== zgc:85932 (Uncharacterized protein isoform X1) in Danio rerio ==

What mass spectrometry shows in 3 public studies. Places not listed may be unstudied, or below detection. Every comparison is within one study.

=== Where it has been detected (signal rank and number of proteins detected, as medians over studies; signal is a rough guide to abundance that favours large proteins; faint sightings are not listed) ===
  embryo [no. 2800 of 7700 (1 study)]
  larval trunk [no. 3100 of 5700 (1 study)]
  larva [no. 4000 of 6000 (1 study)]